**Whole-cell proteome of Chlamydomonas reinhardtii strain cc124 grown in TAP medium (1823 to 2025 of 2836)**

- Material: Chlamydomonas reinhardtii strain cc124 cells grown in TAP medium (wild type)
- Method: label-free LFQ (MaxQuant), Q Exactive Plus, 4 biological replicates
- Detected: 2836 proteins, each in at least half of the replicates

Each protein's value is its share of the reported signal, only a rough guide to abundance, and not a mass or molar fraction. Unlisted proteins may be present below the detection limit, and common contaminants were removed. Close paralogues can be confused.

- CHLRE_12g559450v5 ((1 of 18) PTHR10774 - EXTENDED SYNAPTOTAGMIN-RELATED) [25 ppm]
- OPR121 (OctotricoPeptide Repeat Protein) [25 ppm]
- CHLRE_13g584850v5 ((1 of 15) 2.5.1.18 - Glutathione transferase / S-(hydroxyalkyl)glutathione lyase) [25 ppm]
- TSM2 (Methionyl-tRNA synthetase___(1 of 1) PTHR11946//PTHR11946:SF89 - ISOLEUCYL, LEUCYL, TYROSYL, VALYL AND METHIONYL-TRNA SYNTHETASES // METHIONYL-TRNA SYNTHETASE) [25 ppm]
- CHLRE_09g397900v5 ((1 of 1) PTHR21347//PTHR21347:SF0 - CLEFT LIP AND PALATE ASSOCIATED TRANSMEMBRANE PROTEIN-RELATED // CLEFT LIP AND PALATE TRANSMEMBRANE PROTEIN 1) [25 ppm]
- CYN28 (Peptidyl-prolyl cis-trans isomerase, cyclophilin-type___(1 of 1) PTHR11071//PTHR11071:SF286 - PEPTIDYL-PROLYL CIS-TRANS ISOMERASE // SUBFAMILY NOT NAMED) [25 ppm]
- CPLD12 (Conserved in the Plant Lineage and Diatoms___(1 of 10) 2.7.4.3 - Adenylate kinase / Myokinase) [25 ppm]
- FHL1 (FtsH-like ATPase___(1 of 1) PTHR23076//PTHR23076:SF61 - METALLOPROTEASE M41 FTSH // SUBFAMILY NOT NAMED) [25 ppm]
- CHLRE_08g374800v5 ((1 of 1) PTHR16288:SF0 - TRNA (GUANINE-N(7)-)-METHYLTRANSFERASE NON-CATALYTIC SUBUNIT WDR4) [25 ppm]
- CLPR4 (inactive subunit of chloroplast ClpP complex___(1 of 3) PTHR10381//PTHR10381:SF24 - ATP-DEPENDENT CLP PROTEASE PROTEOLYTIC SUBUNIT // SUBFAMILY NOT NAMED) [25 ppm]
- HIS4 [25 ppm]
- NFO1 (NADH:flavin oxidoreductase/NADH oxidase___(1 of 1) 1.6.99.1 - NADPH dehydrogenase / NADPH diaphorase) [25 ppm]
- CHLRE_12g538500v5 ((1 of 1) K14546 - U3 small nucleolar RNA-associated protein 5 (UTP5, WDR43)) [25 ppm]
- CHLRE_03g164300v5 (//unknown protein//) [25 ppm]
- LDH1 (D-lactate dehydrogenase___(1 of 1) 1.1.1.28 - D-lactate dehydrogenase / D-lactic dehydrogenase) [25 ppm]
- LZTFL1 (Leucine Zipper Transcription Factor Like 1___(1 of 1) K19400 - leucine zipper transcription factor-like protein 1 (LZTFL1)) [25 ppm]
- CPLD4 (Putative Inositol-phosphate phosphatase___(1 of 1) 3.1.3.15 - Histidinol-phosphatase) [25 ppm]
- PDY1 (Proline dehydrogenase___(1 of 2) 1.5.5.2 - Proline dehydrogenase) [25 ppm]
- NCL21 (OctotricoPeptide Repeat Protein___(1 of 1) PF07671//PF08373 - Protein of unknown function (DUF1601) (DUF1601) // RAP domain (RAP)) [25 ppm]
- PHC38 (Pherophorin-chlamydomonas homolog 38___(1 of 70) PF12499 - Pherophorin (DUF3707)) [25 ppm]
- CHLRE_16g659150v5 ((1 of 6) PF00076//PF14259 - RNA recognition motif. (a.k.a. RRM, RBD, or RNP domain) (RRM_1) // RNA recognition motif (a.k.a. RRM, RBD, or RNP domain) (RRM_6)) [25 ppm]
- HDZ1 (Homeobox domain-containing protein) [25 ppm]
- RSP1 (Flagellar radial spoke protein 1) [25 ppm]
- PRMT5 (Protein-/Histone-arginine N-methyltransferase___(1 of 1) K02516 - protein arginine N-methyltransferase 5 (PRMT5, HSL7)) [24 ppm]
- CHLRE_16g688302v5 (Uncharacterized protein) [24 ppm]
- GGK2 (Glutamate 5-kinase___(1 of 3) 2.7.2.11 - Glutamate 5-kinase / Gamma-glutamyl kinase) [24 ppm]
- CHLRE_07g324000v5 ((1 of 1) PTHR21286 - NUCLEAR PORE COMPLEX PROTEIN NUP160) [24 ppm]
- rpoB2 (DNA-directed RNA polymerase subunit beta C-terminal section) [24 ppm]
- CHLRE_12g489750v5 (Cilia- and flagella-associated protein 52) [24 ppm]
- HSP22E (Heat shock protein 22E___(1 of 4) PTHR11527//PTHR11527:SF128 - SMALL HEAT-SHOCK PROTEIN HSP20 FAMILY // SUBFAMILY NOT NAMED) [24 ppm]
- LHCSR1 (Light-harvesting complex stress-related protein 1, chloroplastic) [24 ppm]
- CHLRE_17g721650v5 (//unknown protein//) [24 ppm]
- CHLRE_12g490850v5 (Importin N-terminal domain-containing protein) [24 ppm]
- CHLRE_13g579566v5 ((1 of 11) 2.4.1.21 - Starch synthase / Starch (bacterial glycogen) synthase) [24 ppm]
- CHLRE_17g718468v5 ((1 of 37) 3.4.24.38 - Gametolysin / Lysin) [24 ppm]
- SRP68 (Subunit of the Signal Recognition Particle___(1 of 1) K03107 - signal recognition particle subunit SRP68 (SRP68)) [24 ppm]
- MIND1 (Chloroplast septum site-determining protein___(1 of 1) K03609 - septum site-determining protein MinD (minD)) [24 ppm]
- RSP11 (Radial Spoke Protein 11___(1 of 2) PF02197 - Regulatory subunit of type II PKA R-subunit (RIIa)) [24 ppm]
- CHLRE_02g104350v5 (Thioredoxin domain-containing protein) [24 ppm]
- OGD3 (Dihydrolipoamide succinyltransferase___(1 of 3) 2.3.1.61 - Dihydrolipoyllysine-residue succinyltransferase / Succinyl-CoA:dihydrolipoate S-succinyltransferase) [24 ppm]
- HYDA2 (Iron hydrogenase___(1 of 2) 1.12.7.2 - Ferredoxin hydrogenase / Uptake hydrogenase) [24 ppm]
- CHLRE_09g405800v5 ((1 of 1) PTHR11911//PTHR11911:SF109 - INOSINE-5-MONOPHOSPHATE DEHYDROGENASE RELATED // SUBFAMILY NOT NAMED) [24 ppm]
- CHLRE_07g321200v5 (SET domain-containing protein) [24 ppm]
- PRMT1 (Protein arginine N-methyltransferase 1) [24 ppm]
- CHLRE_03g183300v5 ((1 of 4) 2.7.9.5 - Phosphoglucan, water dikinase) [24 ppm]
- OTU1 (OTU-like cysteine protease___(1 of 1) PTHR12419//PTHR12419:SF10 - OTU DOMAIN CONTAINING PROTEIN // PROTEIN OTUB-3, ISOFORM B) [24 ppm]
- CHLRE_06g270750v5 ((1 of 3) PF07887 - Calmodulin binding protein-like (Calmodulin_bind)) [24 ppm]
- CHLRE_12g537050v5 (//unknown protein//) [24 ppm]
- CHLRE_17g731850v5 (Short-chain dehydrogenase/reductase___(1 of 1) 1.3.1.34 - 2,4-dienoyl-CoA reductase (NADPH) / 4-enoyl-CoA reductase (NADPH)) [24 ppm]
- CHLRE_12g537550v5 ((1 of 7) 2.4.1.255 - Protein O-GlcNAc transferase / OGTase) [24 ppm]
- CHLRE_07g347050v5 (EF-hand domain-containing protein) [24 ppm]
- SEC20 (Qb-SNARE protein, Sec20-family___(1 of 1) K08497 - protein transport protein SEC20 (SEC20)) [23 ppm]
- CHLRE_12g542350v5 (Universal Stress-Domain Containing Protein___(1 of 2) PTHR31964:SF26 - SUGAR UTILIZATION REGULATORY PROTEIN IMP2) [23 ppm]
- PUF1 (Puf protein___(1 of 1) K14844 - pumilio homology domain family member 6 (PUF6)) [23 ppm]
- CHLRE_03g194800v5 ((1 of 1) K14399 - polyribonucleotide 5-hydroxyl-kinase (CLP1, HERB)) [23 ppm]
- CHLRE_16g677950v5 (Enoyl reductase (ER) domain-containing protein) [23 ppm]
- SEC63 (ER-targeted preprotein translocase subunit___(1 of 1) K09540 - translocation protein SEC63 (SEC63, DNAJC23)) [23 ppm]
- RFS1 (Riboflavin synthase___(1 of 1) 2.5.1.9 - Riboflavin synthase) [23 ppm]
- FAP252 (Flagellar Associated Protein 252___(1 of 1) PTHR10891:SF596 - SPERMATOGENESIS-ASSOCIATED PROTEIN 21) [23 ppm]
- CHLRE_04g213985v5 ((1 of 61) PF00226 - DnaJ domain (DnaJ)) [23 ppm]
- DNJ8 (DnaJ-like protein___(1 of 1) K09523 - DnaJ homolog subfamily C member 3 (DNAJC3)) [23 ppm]
- TAB2 (conserved chloroplast PsaB RNA binding protein___(1 of 1) PTHR34556:SF2 - F17A17.35 PROTEIN) [23 ppm]
- CHLRE_07g328400v5 ((1 of 1) K13098 - RNA-binding protein FUS (TLS, FUS)) [23 ppm]
- CHLRE_01g003376v5 ((1 of 1) K09522 - DnaJ homolog subfamily C member 2 (DNAJC2)) [23 ppm]
- GCH2 (Putative GTP cyclohydrolase___(1 of 2) 3.5.4.25 - GTP cyclohydrolase II) [23 ppm]
- CHLRE_03g190400v5 (//unknown protein//) [23 ppm]
- CHLRE_16g657550v5 ((1 of 1) KOG2395 - Protein involved in vacuole import and degradation) [23 ppm]
- CHLRE_13g592150v5 (DEAD/DEAH box helicase, possible nuclear pre-mRNA splicing factor___(1 of 1) K12858 - ATP-dependent RNA helicase DDX23/PRP28 (DDX23, PRP28)) [23 ppm]
- CHLRE_01g013350v5 (//unknown protein//) [23 ppm]
- CHLRE_02g098800v5 ((1 of 1) K09586 - endoplasmic reticulum protein 29 (ERP29)) [23 ppm]
- CHLRE_11g467759v5 (Similar to AtTic21/PIC1___(1 of 2) PTHR34548//PTHR34548:SF2 - FAMILY NOT NAMED // PROTEIN TIC 21, CHLOROPLASTIC) [23 ppm]
- CHLRE_02g104650v5 ((1 of 1) K14573 - nucleolar protein 4 (NOP4, RBM28)) [23 ppm]
- CHLRE_09g392430v5 ((1 of 1) 1.1.1.62 - 17-beta-estradiol 17-dehydrogenase / Estrogen 17-oxidoreductase) [23 ppm]
- PRT1 (Anthranilate phosphoribosyltransferase___(1 of 1) 2.4.2.18 - Anthranilate phosphoribosyltransferase / Phosphoribosyl-anthranilate pyrophosphorylase) [23 ppm]
- CHLRE_12g520300v5 (//unknown protein//) [23 ppm]
- CHLRE_01g028600v5 (Short-chain dehydrogenase/reductase___(1 of 8) 1.1.1.1 - Alcohol dehydrogenase / Aldehyde reductase) [23 ppm]
- CHLRE_16g693203v5 ((1 of 1) KOG0061//KOG0065 - Transporter, ABC superfamily (Breast cancer resistance protein) // Pleiotropic drug resistance proteins (PDR1-15), ABC superfamily) [23 ppm]
- FKB15-2 (Peptidyl-prolyl cis-trans isomerase, FKBP-type___(1 of 1) PTHR10516//PTHR10516:SF305 - PEPTIDYL-PROLYL CIS-TRANS ISOMERASE // SUBFAMILY NOT NAMED) [23 ppm]
- FAP265 (Flagellar Associated Protein 265___(1 of 2) KOG4070 - Putative signal transduction protein p25) [23 ppm]
- CHLRE_02g143635v5 (//unknown protein//) [22 ppm]
- CHLRE_01g058886v5 (Uncharacterized protein) [22 ppm]
- CHLRE_13g571700v5 ((1 of 5) PTHR24349:SF84 - CALCIUM-DEPENDENT PROTEIN KINASE 13) [22 ppm]
- CHLRE_10g454100v5 ((1 of 1) K14561 - U3 small nucleolar ribonucleoprotein protein IMP4 (IMP4)) [22 ppm]
- SEC24B (COP-II coat subunit___(1 of 1) PTHR13803//PTHR13803:SF4 - SEC24-RELATED PROTEIN // SEC24) [22 ppm]
- RAB5 (RAB-like GTP-Binding Protein___(1 of 1) K07889 - Ras-related protein Rab-5C (RAB5C)) [22 ppm]
- CHLRE_02g095150v5 ((1 of 546) 2.7.11.1 - Non-specific serine/threonine protein kinase / Threonine-specific protein kinase) [22 ppm]
- RPB2 (DNA-directed RNA polymerase II, 135 kDa polypeptide___(1 of 1) K03010 - DNA-directed RNA polymerase II subunit RPB2 (RPB2, POLR2B)) [22 ppm]
- CDKB1 (plant specific cyclin dependent kinase___(1 of 1) K07760 - cyclin-dependent kinase) [22 ppm]
- CHLRE_12g554100v5 (//unknown protein//) [22 ppm]
- TRXH1 (Thioredoxin h2, cytosolic___(1 of 8) K03671 - thioredoxin 1 (trxA)) [22 ppm]
- AXT1 (Arabinose chain extension enzyme for HRGP 1___(1 of 3) PTHR10994//PTHR10994:SF69 - RETICULON // PROLINE-RICH PROTEIN 18) [22 ppm]
- CHLRE_03g173000v5 (//unknown protein//) [22 ppm]
- HIS6 [22 ppm]
- CLV2 (Voltage-gated chloride channel___(1 of 1) PTHR11689//PTHR11689:SF94 - CHLORIDE CHANNEL // SUBFAMILY NOT NAMED) [22 ppm]
- CHLRE_01g045640v5 ((1 of 1) PTHR10584//PTHR10584:SF190 - SUGAR KINASE // RIBOKINASE-RELATED) [22 ppm]
- CHLRE_06g278097v5 (putative mRNA export protein___(1 of 1) K14298 - mRNA export factor (RAE1, GLE2)) [22 ppm]
- ERM3 (ERD4-related membrane protein___(1 of 1) 1.7.2.1) [22 ppm]
- CHLRE_03g196550v5 (Found in Chlamydomonas, Volvox and Micromonas but not strongly conserved elsewhere___(1 of 5) PF03992 - Antibiotic biosynthesis monooxygenase (ABM)) [22 ppm]
- CHLRE_05g234050v5 (//unknown protein//) [22 ppm]
- CHLRE_10g425700v5 ((1 of 1) K14301 - nuclear pore complex protein Nup107 (NUP107, NUP84)) [22 ppm]
- NCR2 (Cytochrome P450 reductase, possibly CYP505 family___(1 of 2) 1.6.2.4 - NADPH--hemoprotein reductase / TPNH-cytochrome c reductase) [22 ppm]
- SGT1 (Serine O-galactosyltransferase 1___(1 of 1) PTHR31485//PTHR31485:SF7 - FAMILY NOT NAMED // PEPTIDYL SERINE ALPHA-GALACTOSYLTRANSFERASE) [22 ppm]
- CHLRE_06g261750v5 (putative chloride channel___(1 of 10) PF01062 - Bestrophin, RFP-TM, chloride channel (Bestrophin)) [22 ppm]
- SQE1 (Squalene epoxidase___(1 of 1) 1.14.13.132 - Squalene monooxygenase / Squalene epoxidase) [22 ppm]
- GEA1 (Putative lysophospholipase, glycerol-ester acylhydrolase___(1 of 4) 3.1.1.23 - Acylglycerol lipase / Monoacylglycerol lipase) [22 ppm]
- CHLRE_03g184400v5 (Putative NAD+ diphosphatase___(1 of 1) PTHR16099:SF5 - 8-OXO-DGTP DIPHOSPHATASE NUDT15-RELATED) [22 ppm]
- SRR12 (Speract/scavenger receptor, transmembrane glycoprotein___(1 of 1) PTHR24363//PTHR24363:SF0 - SERINE/THREONINE PROTEIN KINASE // SUBFAMILY NOT NAMED) [22 ppm]
- CHLRE_16g692800v5 (Aldo/keto reductase___(1 of 1) PTHR11732//PTHR11732:SF284 - ALDO/KETO REDUCTASE // SUBFAMILY NOT NAMED) [22 ppm]
- CHLRE_14g618950v5 (//unknown protein//) [22 ppm]
- CHLRE_03g154950v5 (Glutathione S-transferase___(1 of 3) K07393 - putative glutathione S-transferase (ECM4)) [22 ppm]
- CHLRE_02g145100v5 (Calcium-transporting ATPase) [22 ppm]
- MEN2 (Naphthoate synthase___(1 of 1) 4.1.3.36 - 1,4-dihydroxy-2-naphthoyl-CoA synthase / o-succinylbenzoyl-CoA 1,4-dihydroxy-2-naphthoate-lyase (cyclizing)) [22 ppm]
- CHLRE_09g401108v5 (//unknown protein//) [21 ppm]
- CHLRE_07g315750v5 ((1 of 1) 1.1.1.287 - D-arabinitol dehydrogenase (NADP(+)) / NADP(+)-dependent D-arabinitol dehydrogenase) [21 ppm]
- CHLRE_06g281800v5 ((1 of 6) PF09353 - Domain of unknown function (DUF1995) (DUF1995)) [21 ppm]
- SMP12 (U1 small nuclear ribonucleoprotein___(1 of 1) K11093 - U1 small nuclear ribonucleoprotein 70kDa (SNRP70)) [21 ppm]
- CGLD10 (Conserved in the Green Lineage and Diatoms___(1 of 1) PTHR35279//PTHR35279:SF1 - FAMILY NOT NAMED // ARABINANASE/LEVANSUCRASE/INVERTASE) [21 ppm]
- CHLRE_16g683081v5 ((1 of 3) K09858 - SEC-C motif domain protein (K09858)) [21 ppm]
- CHLRE_21g752647v5 (//unknown protein//) [21 ppm]
- CHLRE_09g398808v5 ((1 of 2) PF01465 - GRIP domain (GRIP)) [21 ppm]
- Cre02.g113400.t1.2 (Parkin Co-Regulated Gene Protein___(1 of 1) PTHR21207//PTHR21207:SF2 - PARKIN COREGULATED GENE PROTEIN PARK2 COREGULATED // PARKIN COREGULATED GENE PROTEIN) [21 ppm]
- NSS3 (Sodium:solute symporter___(1 of 1) PTHR11819//PTHR11819:SF159 - SODIUM/SOLUTE SYMPORTER // SUBFAMILY NOT NAMED) [21 ppm]
- CYP745A1 (Cytochrome P450, CYP197 superfamily___(1 of 1) PTHR24305//PTHR24305:SF59 - FAMILY NOT NAMED // CYTOCHROME P450 313A1-RELATED) [21 ppm]
- PDO2 (Protein disulfide oxidoreductase___(1 of 3) PTHR13887 - GLUTATHIONE S-TRANSFERASE KAPPA) [21 ppm]
- CHLRE_13g577450v5 (Glycerol-3-phosphate acyltransferase___(1 of 1) 1.1.5.3 - Glycerol-3-phosphate dehydrogenase / sn-glycerol-3-phosphate dehydrogenase) [21 ppm]
- DDB1 (UV-damaged DNA binding complex subunit 1 protein___(1 of 1) K10610 - DNA damage-binding protein 1 (DDB1)) [21 ppm]
- FAD2 (Fatty acid desaturase, delta-12___(1 of 1) K10256 - omega-6 fatty acid desaturase (delta-12 desaturase) (FAD2)) [21 ppm]
- KIN15-1 (Kinesin motor protein___(1 of 2) K10400 - kinesin family member 15 (KIF15)) [21 ppm]
- PHC31 (Pherophorin-chlamydomonas homolog 31___(1 of 70) PF12499 - Pherophorin (DUF3707)) [21 ppm]
- CHLRE_16g649650v5 (Universal stress protein___(1 of 2) PTHR31964:SF26 - SUGAR UTILIZATION REGULATORY PROTEIN IMP2) [21 ppm]
- FAP280 (Flagellar Associated Protein 280, transcriptional coactivator-like___(1 of 1) K03627 - putative transcription factor (MBF1)) [21 ppm]
- CTR3 [21 ppm]
- RFS2 (Riboflavin synthase___(1 of 1) 2.5.1.78 - 6,7-dimethyl-8-ribityllumazine synthase / Lumazine synthase) [21 ppm]
- OASTL3 (O-acetylserine (Thiol)-lyase/cysteine synthase___(1 of 3) 2.5.1.47 - Cysteine synthase / OAS sulfhydrylase) [21 ppm]
- CHLRE_07g312300v5 (Uncharacterized protein) [21 ppm]
- UBC23 (E2 Ubiquitin conjugating enzyme___(1 of 1) K10575 - ubiquitin-conjugating enzyme E2 G1 (UBE2G1, UBC7)) [21 ppm]
- CHLRE_12g525150v5 (//unknown protein//) [21 ppm]
- CHLRE_02g114450v5 (//unknown protein//) [21 ppm]
- Cre01.g066552.t1.1 ((1 of 6) 3.5.1.52 - Peptide-N(4)-(N-acetyl-beta-glucosaminyl)asparagine amidase / N-oligosaccharide glycopeptidase) [21 ppm]
- EFH7 (EF-hand Calcium binding protein___(1 of 1) PTHR12294 - EF HAND DOMAIN FAMILY A1,A2-RELATED) [21 ppm]
- CHLRE_09g390986v5 ((1 of 1) PTHR22594//PTHR22594:SF5 - ASPARTYL/LYSYL-TRNA SYNTHETASE // ASPARTATE--TRNA LIGASE, MITOCHONDRIAL) [21 ppm]
- CHLRE_14g611517v5 ((1 of 3) K07393 - putative glutathione S-transferase (ECM4)) [21 ppm]
- CHLRE_16g664850v5 ((1 of 1) PTHR23257//PTHR23257:SF430 - SERINE-THREONINE PROTEIN KINASE // SUBFAMILY NOT NAMED) [21 ppm]
- CPL23 (Conserved in the Plant Lineage___(1 of 4) PF11891 - Domain of unknown function (DUF3411) (DUF3411)) [21 ppm]
- UBC18 (E2M Ubiquitin-Conjugating Enzyme___(1 of 1) K10579 - ubiquitin-conjugating enzyme E2 M (UBE2M, UBC12)) [21 ppm]
- CHLRE_12g560450v5 ((1 of 36) PTHR18937 - STRUCTURAL MAINTENANCE OF CHROMOSOMES SMC FAMILY MEMBER) [20 ppm]
- LCI11C (Low-CO2-inducible membrane protein___(1 of 10) PF01062 - Bestrophin, RFP-TM, chloride channel (Bestrophin)) [20 ppm]
- CHLRE_14g613950v5 (ABC transporter___(1 of 2) 3.6.3.32 - Quaternary-amine-transporting ATPase) [20 ppm]
- SABC (Chloroplast sulfate transporter___(1 of 1) K02045 - sulfate transport system ATP-binding protein (cysA)) [20 ppm]
- PRPS10 (Chloroplast Ribosomal Protein S1___(1 of 1) K02946 - small subunit ribosomal protein S10 (RP-S10, MRPS10, rpsJ)) [20 ppm]
- CTL3 (Pherophorin with C-type lectin___(1 of 2) PF00059//PF12499 - Lectin C-type domain (Lectin_C) // Pherophorin (DUF3707)) [20 ppm]
- COG5 (Component of oligomeric golgi complex___(1 of 1) PTHR13228 - CONSERVED OLIGOMERIC GOLGI COMPLEX COMPONENT 5) [20 ppm]
- CHLRE_03g175750v5 ((1 of 1) PTHR12461:SF2 - JMJC DOMAIN-CONTAINING PROTEIN 7) [20 ppm]
- AMT3 (Ammonium transporter___(1 of 1) PF05021 - NPL4 family (NPL4)) [20 ppm]
- CHLRE_16g649350v5 (//unknown protein//) [20 ppm]
- AXT2 (Arabinose chain extension enzyme for HRGP 2___(1 of 3) PTHR10994//PTHR10994:SF69 - RETICULON // PROLINE-RICH PROTEIN 18) [20 ppm]
- CHLRE_07g344050v5 ((1 of 1) K14555 - U3 small nucleolar RNA-associated protein 13 (UTP13, TBL3)) [20 ppm]
- MAPK3 (Mitogen-Activated Protein Kinase 3___(1 of 3) K04371 - mitogen-activated protein kinase 1/3 (MAPK1_3)) [20 ppm]
- CHLRE_06g278202v5 ((1 of 1) 3.1.3.25//3.1.3.93 - Inositol-phosphate phosphatase / Myo-inositol-1-phosphatase // L-galactose 1-phosphate phosphatase) [20 ppm]
- CHLRE_01g003550v5 ((1 of 2) PTHR12231:SF112 - RHODANESE-LIKE DOMAIN-CONTAINING PROTEIN 14, CHLOROPLASTIC) [20 ppm]
- PRO1 (Profilin___(1 of 1) K05759 - profilin (PFN)) [20 ppm]
- CHLRE_16g687518v5 ((1 of 1) K03239 - translation initiation factor eIF-2B subunit alpha (EIF2B1)) [20 ppm]
- CSN2 (COP9 signalosome subunit___(1 of 1) K12176 - COP9 signalosome complex subunit 2 (COPS2, CSN2, TRIP15)) [20 ppm]
- CHLRE_09g388500v5 ((1 of 12) PF09273 - Rubisco LSMT substrate-binding (Rubis-subs-bind)) [20 ppm]
- CHLRE_02g103100v5 (Short-chain dehydrogenase/reductase___(1 of 1) K11165 - dehydrogenase/reductase SDR family member 7 (DHRS7)) [20 ppm]
- CHLRE_03g207825v5 ((1 of 1) K03241 - translation initiation factor eIF-2B subunit gamma (EIF2B3)) [20 ppm]
- CHLRE_09g402256v5 ((1 of 3) 3.4.11.1 - Leucyl aminopeptidase / Peptidase S) [20 ppm]
- CHLRE_02g143567v5 ((1 of 1) PF08560 - Protein of unknown function (DUF1757) (DUF1757)) [19 ppm]
- DDI1 (DNA-damage inducible protein 1 homolog___(1 of 1) K11885 - DNA damage-inducible protein 1 (DDI1)) [19 ppm]
- CHLRE_09g391949v5 ((1 of 1) PTHR23139//PTHR23139:SF61 - RNA-BINDING PROTEIN // SUBFAMILY NOT NAMED) [19 ppm]
- FDX3 (Apoferredoxin___(1 of 2) PTHR19370//PTHR19370:SF110 - NADH-CYTOCHROME B5 REDUCTASE // SUBFAMILY NOT NAMED) [19 ppm]
- CHLRE_16g674800v5 (//unknown protein//) [19 ppm]
- CHLRE_13g579582v5 ((1 of 3) PTHR12526//PTHR12526:SF341 - GLYCOSYLTRANSFERASE // SUBFAMILY NOT NAMED) [19 ppm]
- CHLRE_16g653700v5 ((1 of 1) PTHR10972:SF71 - OXYSTEROL-BINDING PROTEIN) [19 ppm]
- CHLRE_05g241650v5 ((1 of 1) K01303 - acylaminoacyl-peptidase) [19 ppm]
- CHLRE_09g396772v5 (Similar to Gametolysin and Autolysin___(1 of 37) 3.4.24.38 - Gametolysin / Lysin) [19 ppm]
- CHLRE_01g046652v5 ((1 of 3) K01866 - tyrosyl-tRNA synthetase (YARS, tyrS)) [19 ppm]
- CHLRE_12g529500v5 (Putative ribosomal RNA methyltransferase___(1 of 1) 2.1.1.167 - 27S pre-rRNA (guanosine(2922)-2-O)-methyltransferase) [19 ppm]
- FLU (FLU protein, chloroplast precursor___(1 of 1) PTHR10098//PTHR10098:SF123 - RAPSYN-RELATED // SUBFAMILY NOT NAMED) [19 ppm]
- BIO1 (Diaminopelargonic acid synthase___(1 of 1) 2.6.1.62 - Adenosylmethionine--8-amino-7-oxononanoate transaminase / DAPA aminotransferase) [19 ppm]
- CHLRE_16g677700v5 ((1 of 1) PTHR12084 - NUCLEAR PORE GLYCOPROTEIN P62-RELATED) [19 ppm]
- CHLRE_06g283300v5 ((1 of 34) PTHR24198 - ANKYRIN REPEAT AND PROTEIN KINASE DOMAIN-CONTAINING PROTEIN) [19 ppm]
- FUO1 (Electron transfer flavoprotein-ubiquinone oxidoreductase___(1 of 1) 1.5.5.1 - Electron-transferring-flavoprotein dehydrogenase / ETF-ubiquinone oxidoreductase) [19 ppm]
- DNJ6 (DnaJ-like protein___(1 of 1) PF00226//PF14308 - DnaJ domain (DnaJ) // X-domain of DnaJ-containing (DnaJ-X)) [19 ppm]
- CHLRE_01g051100v5 ((1 of 1) K06063 - SNW domain-containing protein 1 (SNW1, SKIIP, SKIP)) [19 ppm]
- CHLRE_01g034050v5 ((1 of 1) PTHR11751//PTHR11751:SF428 - SUBGROUP I AMINOTRANSFERASE RELATED // PROTEIN NKAT-1-RELATED) [19 ppm]
- CHLRE_07g336850v5 ((1 of 1) KOG2633 - Hismacro and SEC14 domain-containing proteins) [19 ppm]
- CHLRE_17g718650v5 ((1 of 1) K14841 - ribosome biogenesis protein NSA1 (NSA1, WDR74)) [19 ppm]
- SPP1A (Signal peptide peptidase___(1 of 1) K04773 - protease IV) [19 ppm]
- CHLRE_06g288350v5 (//unknown protein//) [19 ppm]
- FAP33 (Flagellar Associated Protein 33___(1 of 34) PTHR24198 - ANKYRIN REPEAT AND PROTEIN KINASE DOMAIN-CONTAINING PROTEIN) [19 ppm]
- CPLD55 [19 ppm]
- CDKA1 (Cyclin-dependent kinase___(1 of 4) K02206 - cyclin-dependent kinase 2 (CDK2)) [19 ppm]
- CHLRE_02g102450v5 ((1 of 1) PTHR22847//PTHR22847:SF358 - WD40 REPEAT PROTEIN // SUBFAMILY NOT NAMED) [19 ppm]
- PMK [19 ppm]
- HAD3 (Halo-acid dehalogenase-like hydrolase) [19 ppm]
- RPB5 (DNA-directed RNA polymerase II, 23 kDa polypeptide___(1 of 1) K03013 - DNA-directed RNA polymerases I, II, and III subunit RPABC1 (RPB5, POLR2E)) [19 ppm]
- CHLRE_07g313122v5 ((1 of 2) 3.4.19.1 - Acylaminoacyl-peptidase / N-acylpeptide hydrolase) [18 ppm]
- CHLRE_16g681238v5 ((1 of 1) K03650 - tRNA modification GTPase) [18 ppm]
- VPS53 (Subunit of GARP complex___(1 of 1) PTHR12820 - VACUOLAR SORTING PROTEIN 53) [18 ppm]
- CHLRE_11g467795v5 ((1 of 1) K05853 - Ca2+ transporting ATPase, sarcoplasmic/endoplasmic reticulum (ATP2A)) [18 ppm]
- DAK1 (Dihydroxyacetone kinase___(1 of 1) 4.6.1.15 - FAD-AMP lyase (cyclizing) / FMN cyclase) [18 ppm]
- IFT122 (Intraflagellar Transport Protein___(1 of 1) PTHR12764//PTHR12764:SF4 - WD REPEAT DOMAIN-RELATED // INTRAFLAGELLAR TRANSPORT PROTEIN 122 HOMOLOG) [18 ppm]